# Kinases captured by the XO44 covalent kinase probe in human HEK293T cells compared with a no-probe control

XO44 is a cell-permeable chemical probe built on a promiscuous kinase-binding scaffold. It covalently reacts with the conserved lysine in the ATP-binding pocket of kinases and carries an alkyne handle. After treatment, cell lysates were clicked to biotin-azide and the labelled proteins were pulled down on streptavidin beads. Comparing probe-treated with vehicle-only cells separates true probe targets from proteins that stick to the beads nonspecifically.

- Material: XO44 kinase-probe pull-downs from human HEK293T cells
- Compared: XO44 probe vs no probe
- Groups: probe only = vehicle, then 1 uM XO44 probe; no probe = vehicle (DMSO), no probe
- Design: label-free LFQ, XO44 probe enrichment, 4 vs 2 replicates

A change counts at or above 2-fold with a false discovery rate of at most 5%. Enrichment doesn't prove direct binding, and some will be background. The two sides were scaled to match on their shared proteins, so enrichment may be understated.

Of 103 proteins compared, 57 were enriched.

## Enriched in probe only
Interferon-induced, double-stranded RNA-activated protein kinase (EIF2AK2) [P19525]: 490x, 4/4 agree; Serine/threonine-protein kinase 24 (STK24) [Q9Y6E0]: 90x, 4/4 agree; Mitogen-activated protein kinase kinase kinase kinase 4 (MAP4K4) [O95819]: 55x, 4/4 agree; Ribosomal protein S6 kinase alpha-1 (RPS6KA1) [Q15418]: 41x, 4/4 agree; Serine/threonine-protein kinase MARK2 (MARK2) [Q7KZI7]: 40x, 4/4 agree; Serine/threonine-protein kinase 26 (STK26) [Q9P289]: 36x, 4/4 agree; Serine/threonine-protein kinase Nek9 (NEK9) [Q8TD19]: 35x, 4/4 agree; Cyclin-dependent kinase 1 (CDK1) [P06493]: 26x, 4/4 agree; Dual specificity mitogen-activated protein kinase kinase 2 (MAP2K2) [P36507]: 23x, 4/4 agree; ATP-dependent 6-phosphofructokinase, liver type (PFKL) [P17858]: 20x, 4/4 agree; Serine/threonine-protein kinase BRSK2 (BRSK2) [Q8IWQ3]: 16x, 4/4 agree; Cyclin-dependent kinase 16 (CDK16) [Q00536]: 7.9x, 4/4 agree; eIF-2-alpha kinase GCN2 (EIF2AK4) [Q9P2K8]: 7.2x, 4/4 agree; Aurora kinase B (AURKB) [Q96GD4]: 7.1x, 4/4 agree; Mitogen-activated protein kinase 1 (MAPK1) [P28482]: 6.9x, 4/4 agree; Serine/threonine-protein kinase 25 (STK25) [O00506]: 6.8x, 4/4 agree; Proto-oncogene tyrosine-protein kinase Src (SRC) [P12931]: 4.8x, 4/4 agree; Mitogen-activated protein kinase kinase kinase 7 (MAP3K7) [O43318]: 4.4x, 4/4 agree; 5'-AMP-activated protein kinase catalytic subunit alpha-1 (PRKAA1) [Q13131]: 4.3x, 4/4 agree; Serine/threonine-protein kinase 3 (STK3) [Q13188]: 3.3x, 4/4 agree; Casein kinase II subunit alpha (CSNK2A1) [P68400]: 2.8x, 4/4 agree; Phosphatidylinositol 3-kinase catalytic subunit type 3 (PIK3C3) [Q8NEB9]: 2.5x, 4/4 agree; RAC-beta serine/threonine-protein kinase (AKT2) [P31751]: 2.5x, 4/4 agree.
Tyrosine-protein kinase ABL2 (ABL2) [P42684]: 2.4x, 4/4 agree.

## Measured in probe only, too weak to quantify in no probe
Aurora kinase A (AURKA) [O14965]: 4/4 replicates; Tyrosine-protein kinase Yes (YES1) [P07947]: 4/4 replicates; Mitogen-activated protein kinase kinase kinase kinase 5 (MAP4K5) [Q9Y4K4]: 4/4 replicates; Mitogen-activated protein kinase kinase kinase 4 (MAP3K4) [Q9Y6R4]: 4/4 replicates; Mitogen-activated protein kinase 12 (MAPK12) [P53778]: 4/4 replicates; Serine/threonine-protein kinase Sgk3 (SGK3) [Q96BR1]: 4/4 replicates; Serine/threonine-protein kinase 35 (STK35) [Q8TDR2]: 4/4 replicates; Dual specificity mitogen-activated protein kinase kinase 1 (MAP2K1) [Q02750]: 4/4 replicates; Serine/threonine-protein kinase 38-like (STK38L) [Q9Y2H1]: 4/4 replicates; Dual specificity tyrosine-phosphorylation-regulated kinase 1A (DYRK1A) [Q13627]: 4/4 replicates.
Mitogen-activated protein kinase 9 (MAPK9) [P45984]: 4/4 replicates; Serine/threonine-protein kinase Nek2 (NEK2) [P51955]: 4/4 replicates; Dual serine/threonine and tyrosine protein kinase (DSTYK) [Q6XUX3]: 4/4 replicates; LIM domain kinase 2 (LIMK2) [P53671]: 4/4 replicates; Serine/threonine-protein kinase 33 (STK33) [Q9BYT3]: 4/4 replicates; Tyrosine-protein kinase Mer (MERTK) [Q12866]: 4/4 replicates; Tyrosine-protein kinase SYK (SYK) [P43405]: 4/4 replicates; Dual specificity protein kinase CLK4 (CLK4) [Q9HAZ1]: 4/4 replicates; Serine/threonine-protein kinase ULK3 (ULK3) [Q6PHR2]: 4/4 replicates; Serine/threonine-protein kinase MARK1 (MARK1) [Q9P0L2]: 4/4 replicates.
Mitogen-activated protein kinase kinase kinase kinase 3 (MAP4K3) [Q8IVH8]: 4/4 replicates; Serine/threonine-protein kinase BRSK1 (BRSK1) [Q8TDC3]: 4/4 replicates; Glycogen synthase kinase-3 beta (GSK3B) [P49841]: 4/4 replicates; Serine/threonine-protein kinase greatwall (MASTL) [Q96GX5]: 4/4 replicates; Glycogen synthase kinase-3 alpha (GSK3A) [P49840]: 4/4 replicates; Ribosomal protein S6 kinase alpha-4 (RPS6KA4) [O75676]: 4/4 replicates; Tyrosine-protein kinase receptor TYRO3 (TYRO3) [Q06418]: 4/4 replicates; Serine/threonine-protein kinase 36 (STK36) [Q9NRP7]: 4/4 replicates; Serine/threonine-protein kinase PAK 1 (PAK1) [Q13153]: 4/4 replicates; Non-receptor tyrosine-protein kinase TYK2 (TYK2) [P29597]: 4/4 replicates.
Cyclin-dependent kinase-like 5 (CDKL5) [O76039]: 4/4 replicates; Serine/threonine-protein kinase 10 (STK10) [O94804]: 4/4 replicates; STE20/SPS1-related proline-alanine-rich protein kinase (STK39) [Q9UEW8]: 4/4 replicates.

Enriched kinases span most branches of the kinome, including STE-family kinases (STK24, STK26, MAP4K4, STK25), AGC kinases (RPS6KA1, AKT2, SGK3), CMGC kinases (CDK1, MAPK1, DYRK1A) and tyrosine kinases (SRC, YES1, ABL2). Non-protein kinases with ATP-binding lysines are also captured, such as the glycolytic enzyme PFKL and the lipid kinase PIK3C3. Only proteins annotated as kinases were considered here, and label-free folds against a near-empty bead control can be very large.